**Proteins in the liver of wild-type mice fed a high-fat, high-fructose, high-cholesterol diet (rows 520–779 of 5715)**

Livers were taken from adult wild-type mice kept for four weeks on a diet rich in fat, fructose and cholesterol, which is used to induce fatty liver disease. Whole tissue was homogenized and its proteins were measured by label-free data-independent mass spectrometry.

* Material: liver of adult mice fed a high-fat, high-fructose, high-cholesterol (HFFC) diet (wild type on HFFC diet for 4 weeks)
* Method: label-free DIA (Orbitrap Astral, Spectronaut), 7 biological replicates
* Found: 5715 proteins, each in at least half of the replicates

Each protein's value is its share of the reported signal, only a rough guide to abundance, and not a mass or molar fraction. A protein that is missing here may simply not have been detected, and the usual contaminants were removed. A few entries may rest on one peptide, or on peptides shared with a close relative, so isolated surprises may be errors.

Mtatp8 (ATP synthase F(0) complex subunit 8): 330 ppm; Phyh (Phytanoyl-CoA dioxygenase, peroxisomal): 330 ppm; Rpl3 (Large ribosomal subunit protein uL3): 330 ppm; Cyp1a2 (Cytochrome P450 1A2): 330 ppm; Bcap31 (B-cell receptor-associated protein 31): 330 ppm; Ugt2b17 (UDP-glucuronosyltransferase 2B17): 330 ppm; Pcbp2 (Poly(rC)-binding protein 2): 330 ppm; Galm (Galactose mutarotase): 330 ppm; Aars1 (Alanine--tRNA ligase, cytoplasmic): 330 ppm; Echdc2 (Enoyl-CoA hydratase domain-containing protein 2, mitochondrial): 320 ppm; Rad23b (UV excision repair protein RAD23 homolog B): 320 ppm; Fkbp2 (Peptidyl-prolyl cis-trans isomerase FKBP2): 320 ppm; Pipox (Peroxisomal sarcosine oxidase): 320 ppm; Oplah (5-oxoprolinase): 320 ppm; Psma3 (Proteasome subunit alpha type-3): 320 ppm; Cct4 (T-complex protein 1 subunit delta): 320 ppm; Rpl19 (Large ribosomal subunit protein eL19): 320 ppm; Mrpl12 (Large ribosomal subunit protein bL12m): 320 ppm.
Apoa4 (Apolipoprotein A-IV): 320 ppm; Rps27l (Small ribosomal subunit protein eS27-like): 320 ppm; Nedd8 (Ubiquitin-like protein NEDD8): 320 ppm; H1-0 (Histone H1.0): 320 ppm; Cstf2 (Cleavage stimulation factor subunit 2): 320 ppm; Cct2 (T-complex protein 1 subunit beta): 320 ppm; Gc (Vitamin D-binding protein): 320 ppm; Hsd17b12 (Very-long-chain 3-oxoacyl-CoA reductase): 320 ppm; Sfxn1 (Sideroflexin-1): 310 ppm; Ndufs3 (NADH dehydrogenase [ubiquinone] iron-sulfur protein 3, mitochondrial): 310 ppm; Lamp2 (Lysosome-associated membrane glycoprotein 2): 310 ppm; Uba1 (Ubiquitin-like modifier-activating enzyme 1): 310 ppm; Cyp2c70 (Cytochrome P450 2C70): 310 ppm; Cpox (Oxygen-dependent coproporphyrinogen-III oxidase, mitochondrial): 310 ppm; Cisd1 (CDGSH iron-sulfur domain-containing protein 1): 310 ppm; Dnpep (Aspartyl aminopeptidase): 310 ppm; Usp5 (Ubiquitin carboxyl-terminal hydrolase 5): 310 ppm; Tex13c3 (TEX13 family member C3): 310 ppm.
Slc25a10 (Mitochondrial dicarboxylate carrier): 310 ppm; Tubb2a (Tubulin beta-2A chain): 310 ppm; Igkc (Immunoglobulin kappa constant): 310 ppm; Fahd1 (Oxaloacetate tautomerase FAHD1, mitochondrial): 300 ppm; Akr1c13 (Aldo-keto reductase family 1 member C13): 300 ppm; Atp5mg (ATP synthase F(0) complex subunit g, mitochondrial): 300 ppm; Serbp1 (SERPINE1 mRNA-binding protein 1): 300 ppm; Hsd3b3 (3 beta-hydroxysteroid dehydrogenase/Delta 5-->4-isomerase type 3): 300 ppm; Rpl7a (Large ribosomal subunit protein eL8): 300 ppm; Hebp1 (Heme-binding protein 1): 300 ppm; Rps8 (Small ribosomal subunit protein eS8): 300 ppm; Atp1b1 (Sodium/potassium-transporting ATPase subunit beta-1): 300 ppm; Hsd17b13 (17-beta-hydroxysteroid dehydrogenase 13): 300 ppm; Clybl (Citramalyl-CoA lyase, mitochondrial): 300 ppm; Psmb7 (Proteasome subunit beta type-7): 300 ppm; Uqcrq (Cytochrome b-c1 complex subunit 8): 300 ppm; Fgb (Fibrinogen beta chain): 300 ppm; Decr2 (Peroxisomal 2,4-dienoyl-CoA reductase [(3E)-enoyl-CoA-producing]): 300 ppm.
Hao1 (2-Hydroxyacid oxidase 1): 300 ppm; Ndufb4 (NADH dehydrogenase [ubiquinone] 1 beta subcomplex subunit 4): 300 ppm; Ogdh (2-oxoglutarate dehydrogenase complex component E1): 300 ppm; Eif2s1 (Eukaryotic translation initiation factor 2 subunit 1): 300 ppm; Sephs2 (Selenide, water dikinase 2): 300 ppm; Cyp2c23 (Cytochrome P450 2C44): 300 ppm; Ugt1a1 (UDP-glucuronosyltransferase 1A1): 300 ppm; Cct6a (T-complex protein 1 subunit zeta): 290 ppm; Agxt (Alanine--glyoxylate aminotransferase): 290 ppm; Tcp1 (T-complex protein 1 subunit alpha): 290 ppm; Psmb4 (Proteasome subunit beta type-4): 290 ppm; Hm13 (Signal peptide peptidase): 290 ppm; Cald1 (Caldesmon 1): 290 ppm; Lasp1 (LIM and SH3 domain protein 1): 290 ppm; Rps26 (Small ribosomal subunit protein eS26): 290 ppm; Csad (Cysteine sulfinic acid decarboxylase): 290 ppm; Txnrd1 (Thioredoxin reductase 1, cytoplasmic): 290 ppm; Macroh2a1 (Core histone macro-H2A.1): 290 ppm.
Dstn (Destrin): 290 ppm; Galk1 (Galactokinase): 290 ppm; Bdh1 (D-beta-hydroxybutyrate dehydrogenase, mitochondrial): 290 ppm; Suox (Sulfite oxidase, mitochondrial): 290 ppm; Chchd3 (MICOS complex subunit Mic19): 290 ppm; Cmpk1 (UMP-CMP kinase): 280 ppm; Serpina1b (Alpha-1-antitrypsin 1-2): 280 ppm; Nqo2 (Ribosyldihydronicotinamide dehydrogenase [quinone]): 280 ppm; Mgat3 (Beta-1,4-mannosyl-glycoprotein 4-beta-N-acetylglucosaminyltransferase): 280 ppm; Cbr1 (Carbonyl reductase [NADPH] 1): 280 ppm; Dad1 (Dolichyl-diphosphooligosaccharide--protein glycosyltransferase subunit DAD1): 280 ppm; Vapb (Vesicle-associated membrane protein-associated protein B): 280 ppm; Naxe (NAD(P)H-hydrate epimerase): 280 ppm; Psmd11 (26S proteasome non-ATPase regulatory subunit 11): 270 ppm; Npm1 (Nucleophosmin): 270 ppm; Cyp2c50 (Cytochrome P450 2C50): 270 ppm; Pxmp2 (Peroxisomal membrane protein 2): 270 ppm; Rmdn3 (Regulator of microtubule dynamics protein 3): 270 ppm.
Slc25a22 (Mitochondrial glutamate carrier 1): 270 ppm; Myl12b (Myosin regulatory light chain 12B): 270 ppm; Aqp9 (Aquaporin-9): 270 ppm; Eef1b (Elongation factor 1-beta): 270 ppm; Lgals9 (Galectin-9): 270 ppm; Psmc2 (26S proteasome regulatory subunit 7): 270 ppm; Btf3l4 (Transcription factor BTF3 homolog 4): 270 ppm; Fbxo30 (F-box only protein 30): 270 ppm; Psma5 (Proteasome subunit alpha type-5): 270 ppm; Fkbp1a (Peptidyl-prolyl cis-trans isomerase FKBP1A): 270 ppm; Gsto1 (Glutathione S-transferase omega-1): 270 ppm; C1qbp (Complement component 1 Q subcomponent-binding protein, mitochondrial): 270 ppm; Cbs (Cystathionine beta-synthase): 270 ppm; Obsl1 (Obscurin-like protein 1): 260 ppm; Psmd2 (26S proteasome non-ATPase regulatory subunit 2): 260 ppm; Hsd3b5 (NADPH-dependent 3-keto-steroid reductase Hsd3b5): 260 ppm; Clta (Clathrin light chain A): 260 ppm; Tars1 (Threonine--tRNA ligase 1, cytoplasmic): 260 ppm.
Ndufb3 (NADH dehydrogenase [ubiquinone] 1 beta subcomplex subunit 3): 260 ppm; Cltc (Clathrin heavy chain 1): 260 ppm; Fmo1 (Flavin-containing monooxygenase 1): 260 ppm; Eprs1 (Bifunctional glutamate/proline--tRNA ligase): 260 ppm; Myl6 (Myosin light polypeptide 6): 260 ppm; Hprt1 (Hypoxanthine-guanine phosphoribosyltransferase): 260 ppm; Cct5 (T-complex protein 1 subunit epsilon): 260 ppm; Coasy (Bifunctional coenzyme A synthase): 250 ppm; Hsd17b11 (Estradiol 17-beta-dehydrogenase 11): 250 ppm; Rpl23 (Large ribosomal subunit protein uL14): 250 ppm; Cox7b (Cytochrome c oxidase subunit 7B, mitochondrial): 250 ppm; Dlat (Dihydrolipoyllysine-residue acetyltransferase component of pyruvate dehydrogenase complex, mitochondrial): 250 ppm; Ndufa5 (NADH dehydrogenase [ubiquinone] 1 alpha subcomplex subunit 5): 250 ppm; Sec23a (Protein transport protein Sec23A): 250 ppm; Ndufa9 (NADH dehydrogenase [ubiquinone] 1 alpha subcomplex subunit 9, mitochondrial): 250 ppm; Ndufs2 (NADH dehydrogenase [ubiquinone] iron-sulfur protein 2, mitochondrial): 250 ppm; Sec31a (Protein transport protein Sec31A): 250 ppm; Lcp1 (Plastin-2): 250 ppm.
Atic (Bifunctional purine biosynthesis protein ATIC): 250 ppm; Eif4g1 (Eukaryotic translation initiation factor 4 gamma 1): 250 ppm; Acot13 (Acyl-coenzyme A thioesterase 13): 250 ppm; Atp5f1e (ATP synthase F(1) complex subunit epsilon, mitochondrial): 250 ppm; Eif3g (Eukaryotic translation initiation factor 3 subunit G): 250 ppm; Ndufc2 (NADH dehydrogenase [ubiquinone] 1 subunit C2): 250 ppm; Agmat (Guanidino acid hydrolase, mitochondrial): 250 ppm; Uqcr10 (Cytochrome b-c1 complex subunit 9): 240 ppm; Nucb1 (Nucleobindin-1): 240 ppm; Sigmar1 (Sigma non-opioid intracellular receptor 1): 240 ppm; Psma4 (Proteasome subunit alpha type-4): 240 ppm; Eif1 (Eukaryotic translation initiation factor 1): 240 ppm; Rpl4 (Large ribosomal subunit protein uL4): 240 ppm; Gckr (Glucokinase regulatory protein): 240 ppm; Rpl38 (Large ribosomal subunit protein eL38): 240 ppm; Stt3a (Dolichyl-diphosphooligosaccharide--protein glycosyltransferase subunit STT3A): 240 ppm; Pgam1 (Phosphoglycerate mutase 1): 240 ppm; Ahsa1 (Activator of 90 kDa heat shock protein ATPase homolog 1): 240 ppm.
Cyp7b1 (Cytochrome P450 7B1): 240 ppm; Ctsz (Cathepsin Z): 240 ppm; Prxl2a (Peroxiredoxin-like 2A): 240 ppm; Hsd17b2 (Estradiol 17-beta-dehydrogenase 2): 240 ppm; Ola1 (Obg-like ATPase 1): 240 ppm; Ttc39c (Tetratricopeptide repeat protein 39C): 240 ppm; Kpnb1 (Importin subunit beta-1): 240 ppm; Tmed10 (Transmembrane emp24 domain-containing protein 10): 240 ppm; Rtcb (RNA-splicing ligase RtcB homolog): 240 ppm; Ndufs6 (NADH dehydrogenase [ubiquinone] iron-sulfur protein 6, mitochondrial): 240 ppm; Cmbl (Carboxymethylenebutenolidase homolog): 240 ppm; Atad3a (ATPase family AAA domain-containing protein 3A): 240 ppm; Glod4 (Glyoxalase domain-containing protein 4): 240 ppm; Iigp1 (Interferon-inducible GTPase 1): 240 ppm; Cyp2a12 (Cytochrome P450 2A12): 230 ppm; Dcxr (L-xylulose reductase): 230 ppm; Adhfe1 (Hydroxyacid-oxoacid transhydrogenase, mitochondrial): 230 ppm; Gclm (Glutamate--cysteine ligase regulatory subunit): 230 ppm.
Kyat3 (Kynurenine--oxoglutarate transaminase 3): 230 ppm; Ca1 (Carbonic anhydrase 1): 230 ppm; Mup20 (Major urinary protein 20): 230 ppm; Cabs1 (Calcium-binding and spermatid-specific protein 1): 230 ppm; Mccc1 (Methylcrotonoyl-CoA carboxylase subunit alpha, mitochondrial): 230 ppm; Plg (Plasminogen): 230 ppm; Fkbp4 (Peptidyl-prolyl cis-trans isomerase FKBP4): 230 ppm; Pter (N-acetyltaurine hydrolase): 230 ppm; Selenbp2 (Selenium-binding protein 2): 230 ppm; Kyat1 (Kynurenine--oxoglutarate transaminase 1): 230 ppm; Psmd13 (26S proteasome non-ATPase regulatory subunit 13): 230 ppm; Abat (4-aminobutyrate aminotransferase, mitochondrial): 230 ppm; Apoc3 (Apolipoprotein C-III): 230 ppm; Cox5b (Cytochrome c oxidase subunit 5B, mitochondrial): 230 ppm; Ca5a (Carbonic anhydrase 5A, mitochondrial): 230 ppm; Hnrnpm (Heterogeneous nuclear ribonucleoprotein M): 230 ppm; Ndufa13 (NADH dehydrogenase [ubiquinone] 1 alpha subcomplex subunit 13): 230 ppm; Shpk (Sedoheptulokinase): 230 ppm.
Rpl30 (Large ribosomal subunit protein eL30): 230 ppm; Tmem19 (Transmembrane protein 19): 230 ppm; Naca (Nascent polypeptide-associated complex subunit alpha, muscle-specific form): 230 ppm; Actr3 (Actin-related protein 3): 230 ppm; Gss (Glutathione synthetase): 230 ppm; Coq8a (Atypical kinase COQ8A, mitochondrial): 230 ppm; Gsta4 (Glutathione S-transferase A4): 230 ppm; Mtarc1 (Mitochondrial amidoxime-reducing component 1): 220 ppm; Copb2 (Coatomer subunit beta'): 220 ppm; Acadsb (Short/branched chain specific acyl-CoA dehydrogenase, mitochondrial): 220 ppm; Bckdhb (2-oxoisovalerate dehydrogenase subunit beta, mitochondrial): 220 ppm; Nsfl1c (NSFL1 cofactor p47): 220 ppm; Nipsnap3b (Protein NipSnap homolog 3B): 220 ppm; Acsm3 (Acyl-coenzyme A synthetase ACSM3, mitochondrial): 220 ppm; Impa1 (Inositol monophosphatase 1): 220 ppm; Flnb (Filamin-B): 220 ppm; Arf5 (ADP-ribosylation factor 5): 220 ppm; Txnl1 (Thioredoxin-like protein 1): 220 ppm.
Sec61a1 (Protein transport protein Sec61 subunit alpha isoform 1): 220 ppm; Rpl31 (Large ribosomal subunit protein eL31): 220 ppm; Cotl1 (Coactosin-like protein): 220 ppm; Ywhah (14-3-3 protein eta): 220 ppm; Acad11 (Acyl-CoA dehydrogenase family member 11): 220 ppm; St13 (Hsc70-interacting protein): 220 ppm; Gphn (Gephyrin): 220 ppm; Acot12 (Acetyl-coenzyme A thioesterase): 220 ppm; Dhfr (Dihydrofolate reductase): 220 ppm; Farsa (Phenylalanine--tRNA ligase alpha subunit): 220 ppm; Uso1 (General vesicular transport factor p115): 220 ppm; Tmed9 (Transmembrane emp24 domain-containing protein 9): 220 ppm; Mogs (Mannosyl-oligosaccharide glucosidase): 220 ppm; Xylb (Xylulose kinase): 210 ppm; Xdh (Xanthine dehydrogenase/oxidase): 210 ppm; A1cf (APOBEC1 complementation factor): 210 ppm; Arpc5 (Actin-related protein 2/3 complex subunit 5): 210 ppm; Hdgf (Hepatoma-derived growth factor): 210 ppm.
Prps1l1 (ribose-phosphate diphosphokinase): 210 ppm; Pnp (Purine nucleoside phosphorylase): 210 ppm; Ndufb8 (NADH dehydrogenase [ubiquinone] 1 beta subcomplex subunit 8, mitochondrial): 210 ppm; Cnpy2 (Protein canopy homolog 2): 210 ppm; Ethe1 (Persulfide dioxygenase ETHE1, mitochondrial): 210 ppm; Psmc5 (26S proteasome regulatory subunit 8): 210 ppm; Caprin1 (Caprin-1): 210 ppm; Aldh5a1 (Succinate-semialdehyde dehydrogenase, mitochondrial): 210 ppm; Tpp2 (Tripeptidyl-peptidase 2): 210 ppm; Erp44 (Endoplasmic reticulum resident protein 44): 210 ppm; Pdcd6ip (Programmed cell death 6-interacting protein): 210 ppm; Ndufb2 (NADH dehydrogenase [ubiquinone] 1 beta subcomplex subunit 2, mitochondrial): 210 ppm; Ndufs8 (NADH dehydrogenase [ubiquinone] iron-sulfur protein 8, mitochondrial): 210 ppm; Atp2a2 (Sarcoplasmic/endoplasmic reticulum calcium ATPase 2): 210 ppm; Minar2 (Major intrinsically disordered NOTCH2-binding receptor 1-like homolog): 210 ppm; Psmc6 (26S proteasome regulatory subunit 10B): 210 ppm; Usp14 (Ubiquitin carboxyl-terminal hydrolase 14): 210 ppm; Ces1c (Carboxylesterase 1C): 210 ppm.
Gys2 (Glycogen [starch] synthase, liver): 210 ppm; Psmd1 (26S proteasome non-ATPase regulatory subunit 1): 210 ppm; Gm17949 (Predicted gene, 17949): 210 ppm, detected in 6 of 7; Ddb1 (DNA damage-binding protein 1): 210 ppm; Gstm6 (Glutathione S-transferase Mu 6): 210 ppm; Rpl34 (Large ribosomal subunit protein eL34): 200 ppm; Farsb (Phenylalanine--tRNA ligase beta subunit): 200 ppm; Anxa7 (Annexin A7): 200 ppm; Serpinc1 (Antithrombin-III): 200 ppm; Pdzk1 (Na(+)/H(+) exchange regulatory cofactor NHE-RF3): 200 ppm; Tln1 (Talin-1): 200 ppm; Ces1e (Carboxylesterase 1E): 200 ppm; Sec14l4 (SEC14-like protein 4): 200 ppm; Hnrnpd (Heterogeneous nuclear ribonucleoprotein D0): 200 ppm; Glrx3 (Glutaredoxin-3): 200 ppm; Srsf1 (Serine/arginine-rich splicing factor 1): 200 ppm; Slc37a4 (Solute carrier family 37 (Glucose-6-phosphate transporter), member 4): 200 ppm; Mal2 (Protein MAL2): 200 ppm.
Pls3 (Plastin-3): 200 ppm; Dnajb11 (DnaJ homolog subfamily B member 11): 200 ppm; Arcn1 (Coatomer subunit delta): 200 ppm; Cpt1a (Carnitine O-palmitoyltransferase 1, liver isoform): 200 ppm; Psmb1 (Proteasome subunit beta type-1): 200 ppm; Pmm2 (Phosphomannomutase 2): 200 ppm; Or8b44 (Olfactory receptor): 200 ppm; Manf (Mesencephalic astrocyte-derived neurotrophic factor): 200 ppm.